# TG 12:0_16:0_22:6

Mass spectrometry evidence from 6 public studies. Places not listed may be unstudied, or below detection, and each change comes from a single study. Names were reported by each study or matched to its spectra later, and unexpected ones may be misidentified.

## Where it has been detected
- HCT116 spheroids (Homo sapiens): 1 study
- HT-29 spheroids (Homo sapiens): 1 study
- white adipose tissue (Homo sapiens): 1 study
- retina (Mus musculus): 1 study
- blood plasma (Mus musculus): 1 study

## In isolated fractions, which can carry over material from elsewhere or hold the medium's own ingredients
- heart, mitochondria (Mus musculus): 1 study

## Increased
- lauric acid-rich diet vs normal chow, both with vehicle — plasma of female mice with experimental autoimmune encephalomyelitis — 7.6× (n=9)
- cerulenin (IC50, 48 h) vs control — human HCT 116 colorectal cancer spheroids — 1.6× (n=5)